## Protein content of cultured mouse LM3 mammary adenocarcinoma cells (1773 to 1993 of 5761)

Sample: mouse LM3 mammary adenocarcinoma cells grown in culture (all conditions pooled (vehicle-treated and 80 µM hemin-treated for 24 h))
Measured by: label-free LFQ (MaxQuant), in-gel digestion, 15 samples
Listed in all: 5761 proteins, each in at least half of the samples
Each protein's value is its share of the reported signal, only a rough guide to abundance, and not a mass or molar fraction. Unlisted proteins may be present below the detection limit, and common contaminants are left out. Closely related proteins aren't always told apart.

{"Gene": "Tor1aip1", "Amount (ppm)": 66, "Detected in": "15/15"}
{"Gene": "Vps26b", "Amount (ppm)": 66, "Detected in": "15/15"}
{"Gene": "Chchd6", "Amount (ppm)": 66, "Detected in": "15/15"}
{"Gene": "Nceh1", "Amount (ppm)": 66, "Detected in": "15/15"}
{"Gene": "Hspbap1", "Amount (ppm)": 65, "Detected in": "15/15"}
{"Gene": "Nit2", "Amount (ppm)": 65, "Detected in": "15/15"}
{"Gene": "Tmed5", "Amount (ppm)": 65, "Detected in": "15/15"}
{"Gene": "Rprd1b", "Amount (ppm)": 65, "Detected in": "15/15"}
{"Gene": "Fkbp2", "Amount (ppm)": 65, "Detected in": "15/15"}
{"Gene": "Mix23", "Amount (ppm)": 65, "Detected in": "15/15"}
{"Gene": "Usp19", "Amount (ppm)": 65, "Detected in": "15/15"}
{"Gene": "Cstf3", "Amount (ppm)": 65, "Detected in": "15/15"}
{"Gene": "Atl2", "Amount (ppm)": 65, "Detected in": "15/15"}
{"Gene": "Gemin4", "Amount (ppm)": 65, "Detected in": "15/15"}
{"Gene": "Hnrnpul1", "Amount (ppm)": 65, "Detected in": "15/15"}
{"Gene": "Plscr1", "Amount (ppm)": 65, "Detected in": "15/15"}
{"Gene": "Pmm2", "Amount (ppm)": 65, "Detected in": "15/15"}
{"Gene": "Oga", "Amount (ppm)": 65, "Detected in": "15/15"}
{"Gene": "Pum1", "Amount (ppm)": 65, "Detected in": "15/15"}
{"Gene": "Mrps7", "Amount (ppm)": 64, "Detected in": "15/15"}
{"Gene": "Trim25", "Amount (ppm)": 64, "Detected in": "15/15"}
{"Gene": "Ube4b", "Amount (ppm)": 64, "Detected in": "15/15"}
{"Gene": "Pkp2", "Amount (ppm)": 64, "Detected in": "15/15"}
{"Gene": "Sumo1", "Amount (ppm)": 64, "Detected in": "15/15"}
{"Gene": "Mpp1", "Amount (ppm)": 64, "Detected in": "15/15"}
{"Gene": "Atp5mk", "Amount (ppm)": 64, "Detected in": "15/15"}
{"Gene": "Nfs1", "Amount (ppm)": 64, "Detected in": "15/15"}
{"Gene": "Dnajc11", "Amount (ppm)": 64, "Detected in": "15/15"}
{"Gene": "Mtx1", "Amount (ppm)": 64, "Detected in": "15/15"}
{"Gene": "Dynlt1", "Amount (ppm)": 64, "Detected in": "15/15"}
{"Gene": "Hook3", "Amount (ppm)": 64, "Detected in": "15/15"}
{"Gene": "Akr7a2", "Amount (ppm)": 64, "Detected in": "15/15"}
{"Gene": "Scarb2", "Amount (ppm)": 64, "Detected in": "15/15"}
{"Gene": "Scamp1", "Amount (ppm)": 64, "Detected in": "15/15"}
{"Gene": "Psme4", "Amount (ppm)": 63, "Detected in": "15/15"}
{"Gene": "Iqgap2", "Amount (ppm)": 63, "Detected in": "15/15"}
{"Gene": "Nup35", "Amount (ppm)": 63, "Detected in": "15/15"}
{"Gene": "Txndc17", "Amount (ppm)": 63, "Detected in": "15/15"}
{"Gene": "Ap1m1", "Amount (ppm)": 63, "Detected in": "15/15"}
{"Gene": "Sdf2l1", "Amount (ppm)": 63, "Detected in": "15/15"}
{"Gene": "Dhrs7b", "Amount (ppm)": 63, "Detected in": "15/15"}
{"Gene": "Ptges2", "Amount (ppm)": 63, "Detected in": "15/15"}
{"Gene": "Mocs3", "Amount (ppm)": 63, "Detected in": "15/15"}
{"Gene": "P4ha2", "Amount (ppm)": 63, "Detected in": "15/15"}
{"Gene": "Cstf1", "Amount (ppm)": 63, "Detected in": "15/15"}
{"Gene": "Apmap", "Amount (ppm)": 63, "Detected in": "15/15"}
{"Gene": "Hat1", "Amount (ppm)": 63, "Detected in": "15/15"}
{"Gene": "Vamp8", "Amount (ppm)": 63, "Detected in": "15/15"}
{"Gene": "Slc39a7", "Amount (ppm)": 63, "Detected in": "15/15"}
{"Gene": "Nol11", "Amount (ppm)": 63, "Detected in": "15/15"}
{"Gene": "Nisch", "Amount (ppm)": 63, "Detected in": "15/15"}
{"Gene": "Ebp", "Amount (ppm)": 63, "Detected in": "15/15"}
{"Gene": "Tp53bp1", "Amount (ppm)": 63, "Detected in": "15/15"}
{"Gene": "Sh3gl1", "Amount (ppm)": 63, "Detected in": "15/15"}
{"Gene": "Rpap3", "Amount (ppm)": 63, "Detected in": "15/15"}
{"Gene": "Ncstn", "Amount (ppm)": 63, "Detected in": "15/15"}
{"Gene": "Acot1", "Amount (ppm)": 63, "Detected in": "15/15"}
{"Gene": "Tsg101", "Amount (ppm)": 62, "Detected in": "15/15"}
{"Gene": "Mrpl3", "Amount (ppm)": 62, "Detected in": "15/15"}
{"Gene": "Ube2z", "Amount (ppm)": 62, "Detected in": "15/15"}
{"Gene": "Arf6", "Amount (ppm)": 62, "Detected in": "15/15"}
{"Gene": "Cyp51a1", "Amount (ppm)": 62, "Detected in": "15/15"}
{"Gene": "Mrpl4", "Amount (ppm)": 62, "Detected in": "15/15"}
{"Gene": "Ddt", "Amount (ppm)": 62, "Detected in": "15/15"}
{"Gene": "Rheb", "Amount (ppm)": 62, "Detected in": "15/15"}
{"Gene": "Fam50a", "Amount (ppm)": 62, "Detected in": "15/15"}
{"Gene": "Wdr18", "Amount (ppm)": 62, "Detected in": "15/15"}
{"Gene": "Ccdc124", "Amount (ppm)": 62, "Detected in": "15/15"}
{"Gene": "Ablim1", "Amount (ppm)": 62, "Detected in": "15/15"}
{"Gene": "Ankrd17", "Amount (ppm)": 62, "Detected in": "15/15"}
{"Gene": "Otud4", "Amount (ppm)": 62, "Detected in": "15/15"}
{"Gene": "Parva", "Amount (ppm)": 62, "Detected in": "15/15"}
{"Gene": "Setd3", "Amount (ppm)": 61, "Detected in": "15/15"}
{"Gene": "Arhgef1", "Amount (ppm)": 61, "Detected in": "15/15"}
{"Gene": "Fkbp8", "Amount (ppm)": 61, "Detected in": "15/15"}
{"Gene": "Tubg1/Tubg2", "Amount (ppm)": 61, "Detected in": "15/15"}
{"Gene": "Mrpl46", "Amount (ppm)": 61, "Detected in": "15/15"}
{"Gene": "Pde12", "Amount (ppm)": 61, "Detected in": "15/15"}
{"Gene": "Ube3a", "Amount (ppm)": 61, "Detected in": "15/15"}
{"Gene": "Ahctf1", "Amount (ppm)": 61, "Detected in": "15/15"}
{"Gene": "Ppp6r3", "Amount (ppm)": 61, "Detected in": "15/15"}
{"Gene": "Krr1", "Amount (ppm)": 61, "Detected in": "15/15"}
{"Gene": "Ncaph", "Amount (ppm)": 61, "Detected in": "15/15"}
{"Gene": "Nhp2", "Amount (ppm)": 61, "Detected in": "15/15"}
{"Gene": "Rpp30", "Amount (ppm)": 61, "Detected in": "15/15"}
{"Gene": "Smpd4", "Amount (ppm)": 61, "Detected in": "15/15"}
{"Gene": "Degs1", "Amount (ppm)": 61, "Detected in": "15/15"}
{"Gene": "Dhcr24", "Amount (ppm)": 61, "Detected in": "15/15"}
{"Gene": "Acp6", "Amount (ppm)": 61, "Detected in": "15/15"}
{"Gene": "Gorasp2", "Amount (ppm)": 61, "Detected in": "15/15"}
{"Gene": "Nudt2", "Amount (ppm)": 61, "Detected in": "15/15"}
{"Gene": "Rpl22l1", "Amount (ppm)": 61, "Detected in": "15/15"}
{"Gene": "Psap", "Amount (ppm)": 61, "Detected in": "15/15"}
{"Gene": "Irf2bpl", "Amount (ppm)": 61, "Detected in": "15/15"}
{"Gene": "Arhgef7", "Amount (ppm)": 61, "Detected in": "15/15"}
{"Gene": "Rab3gap1", "Amount (ppm)": 61, "Detected in": "15/15"}
{"Gene": "Mmgt1", "Amount (ppm)": 61, "Detected in": "15/15"}
{"Gene": "Nras", "Amount (ppm)": 60, "Detected in": "15/15"}
{"Gene": "Ctnnbl1", "Amount (ppm)": 60, "Detected in": "15/15"}
{"Gene": "Tapbp", "Amount (ppm)": 60, "Detected in": "15/15"}
{"Gene": "Focad", "Amount (ppm)": 60, "Detected in": "15/15"}
{"Gene": "Tars2", "Amount (ppm)": 60, "Detected in": "15/15"}
{"Gene": "Wdr46", "Amount (ppm)": 60, "Detected in": "15/15"}
{"Gene": "Ndufa13", "Amount (ppm)": 60, "Detected in": "15/15"}
{"Gene": "Stk3", "Amount (ppm)": 60, "Detected in": "15/15"}
{"Gene": "Osgep", "Amount (ppm)": 60, "Detected in": "15/15"}
{"Gene": "Skic2", "Amount (ppm)": 60, "Detected in": "15/15"}
{"Gene": "Zpr1", "Amount (ppm)": 60, "Detected in": "15/15"}
{"Gene": "Pgrmc2", "Amount (ppm)": 60, "Detected in": "15/15"}
{"Gene": "Thada", "Amount (ppm)": 60, "Detected in": "15/15"}
{"Gene": "Ndufv2", "Amount (ppm)": 59, "Detected in": "15/15"}
{"Gene": "Rrp1", "Amount (ppm)": 59, "Detected in": "15/15"}
{"Gene": "Ppp2r5e", "Amount (ppm)": 59, "Detected in": "15/15"}
{"Gene": "Pals2", "Amount (ppm)": 59, "Detected in": "15/15"}
{"Gene": "Dynlrb1", "Amount (ppm)": 59, "Detected in": "15/15"}
{"Gene": "Gdi1", "Amount (ppm)": 59, "Detected in": "15/15"}
{"Gene": "Parn", "Amount (ppm)": 59, "Detected in": "15/15"}
{"Gene": "Shq1", "Amount (ppm)": 59, "Detected in": "15/15"}
{"Gene": "Ppp4r3a", "Amount (ppm)": 59, "Detected in": "15/15"}
{"Gene": "Ccdc43", "Amount (ppm)": 59, "Detected in": "15/15"}
{"Gene": "Ly75", "Amount (ppm)": 59, "Detected in": "15/15"}
{"Gene": "Nvl", "Amount (ppm)": 58, "Detected in": "15/15"}
{"Gene": "Pdlim1", "Amount (ppm)": 58, "Detected in": "15/15"}
{"Gene": "Mapk14", "Amount (ppm)": 58, "Detected in": "15/15"}
{"Gene": "Kgd4", "Amount (ppm)": 58, "Detected in": "15/15"}
{"Gene": "Mrpl10", "Amount (ppm)": 58, "Detected in": "15/15"}
{"Gene": "Zc3h15", "Amount (ppm)": 58, "Detected in": "15/15"}
{"Gene": "Cdc73", "Amount (ppm)": 58, "Detected in": "15/15"}
{"Gene": "Plp2", "Amount (ppm)": 58, "Detected in": "15/15"}
{"Gene": "Ppat", "Amount (ppm)": 58, "Detected in": "15/15"}
{"Gene": "Kifc3", "Amount (ppm)": 58, "Detected in": "15/15"}
{"Gene": "Polr1a", "Amount (ppm)": 58, "Detected in": "15/15"}
{"Gene": "Baz1a", "Amount (ppm)": 58, "Detected in": "15/15"}
{"Gene": "Nup88", "Amount (ppm)": 58, "Detected in": "15/15"}
{"Gene": "Mrpl1", "Amount (ppm)": 58, "Detected in": "15/15"}
{"Gene": "Slc38a2", "Amount (ppm)": 58, "Detected in": "15/15"}
{"Gene": "Vps25", "Amount (ppm)": 58, "Detected in": "15/15"}
{"Gene": "Eps15l1", "Amount (ppm)": 58, "Detected in": "15/15"}
{"Gene": "Srp14", "Amount (ppm)": 58, "Detected in": "15/15"}
{"Gene": "Pter", "Amount (ppm)": 58, "Detected in": "15/15"}
{"Gene": "Actr1a", "Amount (ppm)": 58, "Detected in": "15/15"}
{"Gene": "Qtrt2", "Amount (ppm)": 57, "Detected in": "15/15"}
{"Gene": "Fbxo2", "Amount (ppm)": 57, "Detected in": "15/15"}
{"Gene": "Appl1", "Amount (ppm)": 57, "Detected in": "15/15"}
{"Gene": "Jmjd6", "Amount (ppm)": 57, "Detected in": "15/15"}
{"Gene": "Nudt5", "Amount (ppm)": 57, "Detected in": "15/15"}
{"Gene": "Rwdd1", "Amount (ppm)": 57, "Detected in": "15/15"}
{"Gene": "Zc3hav1", "Amount (ppm)": 57, "Detected in": "15/15"}
{"Gene": "Kif23", "Amount (ppm)": 57, "Detected in": "15/15"}
{"Gene": "Lamtor3", "Amount (ppm)": 57, "Detected in": "15/15"}
{"Gene": "Rab3gap2", "Amount (ppm)": 57, "Detected in": "15/15"}
{"Gene": "Slc25a10", "Amount (ppm)": 57, "Detected in": "15/15"}
{"Gene": "Dnaja3", "Amount (ppm)": 57, "Detected in": "15/15"}
{"Gene": "Svil", "Amount (ppm)": 57, "Detected in": "15/15"}
{"Gene": "Efl1", "Amount (ppm)": 57, "Detected in": "15/15"}
{"Gene": "Bola1", "Amount (ppm)": 57, "Detected in": "15/15"}
{"Gene": "Unc119b", "Amount (ppm)": 57, "Detected in": "15/15"}
{"Gene": "Mphosph10", "Amount (ppm)": 57, "Detected in": "15/15"}
{"Gene": "Slc6a6", "Amount (ppm)": 57, "Detected in": "15/15"}
{"Gene": "Ddx3y", "Amount (ppm)": 57, "Detected in": "15/15"}
{"Gene": "Tbl3", "Amount (ppm)": 56, "Detected in": "15/15"}
{"Gene": "Enah", "Amount (ppm)": 56, "Detected in": "15/15"}
{"Gene": "Ufm1", "Amount (ppm)": 56, "Detected in": "15/15"}
{"Gene": "Tmx1", "Amount (ppm)": 56, "Detected in": "15/15"}
{"Gene": "Golga3", "Amount (ppm)": 56, "Detected in": "15/15"}
{"Gene": "Arpc5l", "Amount (ppm)": 56, "Detected in": "15/15"}
{"Gene": "Bag3", "Amount (ppm)": 56, "Detected in": "15/15"}
{"Gene": "Bcl2l13", "Amount (ppm)": 56, "Detected in": "15/15"}
{"Gene": "Mtarc2", "Amount (ppm)": 56, "Detected in": "15/15"}
{"Gene": "Nop10", "Amount (ppm)": 56, "Detected in": "15/15"}
{"Gene": "Utp3", "Amount (ppm)": 56, "Detected in": "15/15"}
{"Gene": "Ythdf1", "Amount (ppm)": 56, "Detected in": "15/15"}
{"Gene": "Trmt1", "Amount (ppm)": 56, "Detected in": "15/15"}
{"Gene": "Hddc2", "Amount (ppm)": 56, "Detected in": "15/15"}
{"Gene": "Papss1", "Amount (ppm)": 56, "Detected in": "15/15"}
{"Gene": "Pepd", "Amount (ppm)": 56, "Detected in": "15/15"}
{"Gene": "Tfip11", "Amount (ppm)": 56, "Detected in": "15/15"}
{"Gene": "Bri3bp", "Amount (ppm)": 56, "Detected in": "15/15"}
{"Gene": "Mab21l4", "Amount (ppm)": 55, "Detected in": "15/15"}
{"Gene": "Skic3", "Amount (ppm)": 55, "Detected in": "15/15"}
{"Gene": "Hdgfl2", "Amount (ppm)": 55, "Detected in": "15/15"}
{"Gene": "Cnn2", "Amount (ppm)": 55, "Detected in": "15/15"}
{"Gene": "Carm1", "Amount (ppm)": 55, "Detected in": "15/15"}
{"Gene": "Nipsnap2", "Amount (ppm)": 55, "Detected in": "15/15"}
{"Gene": "Washc5", "Amount (ppm)": 55, "Detected in": "15/15"}
{"Gene": "Mrpl28", "Amount (ppm)": 55, "Detected in": "15/15"}
{"Gene": "Prkaa1", "Amount (ppm)": 55, "Detected in": "15/15"}
{"Gene": "Abcb6", "Amount (ppm)": 55, "Detected in": "15/15"}
{"Gene": "Mnd1", "Amount (ppm)": 55, "Detected in": "14/15"}
{"Gene": "Mettl1", "Amount (ppm)": 55, "Detected in": "15/15"}
{"Gene": "Aarsd1", "Amount (ppm)": 55, "Detected in": "15/15"}
{"Gene": "Mrps9", "Amount (ppm)": 55, "Detected in": "15/15"}
{"Gene": "Sf3b4", "Amount (ppm)": 54, "Detected in": "15/15"}
{"Gene": "Pabpn1", "Amount (ppm)": 54, "Detected in": "15/15"}
{"Gene": "Cyb5a", "Amount (ppm)": 54, "Detected in": "15/15"}
{"Gene": "Aqr", "Amount (ppm)": 54, "Detected in": "15/15"}
{"Gene": "Nup43", "Amount (ppm)": 54, "Detected in": "15/15"}
{"Gene": "Pwp1", "Amount (ppm)": 54, "Detected in": "15/15"}
{"Gene": "Mrpl40", "Amount (ppm)": 54, "Detected in": "15/15"}
{"Gene": "Ctsl", "Amount (ppm)": 54, "Detected in": "15/15"}
{"Gene": "Stau1", "Amount (ppm)": 54, "Detected in": "15/15"}
{"Gene": "Dhx38", "Amount (ppm)": 54, "Detected in": "15/15"}
{"Gene": "Asph", "Amount (ppm)": 54, "Detected in": "15/15"}
{"Gene": "Wiz", "Amount (ppm)": 54, "Detected in": "15/15"}
{"Gene": "Wdr3", "Amount (ppm)": 54, "Detected in": "15/15"}
{"Gene": "Rab21", "Amount (ppm)": 54, "Detected in": "15/15"}
{"Gene": "Arhgap5", "Amount (ppm)": 54, "Detected in": "15/15"}
{"Gene": "Pgpep1", "Amount (ppm)": 54, "Detected in": "15/15"}
{"Gene": "Sms", "Amount (ppm)": 54, "Detected in": "15/15"}
{"Gene": "Vps52", "Amount (ppm)": 54, "Detected in": "15/15"}
{"Gene": "Tarbp1", "Amount (ppm)": 54, "Detected in": "15/15"}
{"Gene": "Rrp8", "Amount (ppm)": 54, "Detected in": "15/15"}
{"Gene": "Smap", "Amount (ppm)": 53, "Detected in": "15/15"}
{"Gene": "Lactb2", "Amount (ppm)": 53, "Detected in": "15/15"}
{"Gene": "Hdhd2", "Amount (ppm)": 53, "Detected in": "15/15"}
{"Gene": "Ube2v1", "Amount (ppm)": 53, "Detected in": "15/15"}
{"Gene": "Arl8b", "Amount (ppm)": 53, "Detected in": "15/15"}
{"Gene": "Mavs", "Amount (ppm)": 53, "Detected in": "15/15"}
{"Gene": "Map2k4", "Amount (ppm)": 53, "Detected in": "15/15"}
{"Gene": "Ppif", "Amount (ppm)": 53, "Detected in": "15/15"}
{"Gene": "Atp6v0d1", "Amount (ppm)": 53, "Detected in": "15/15"}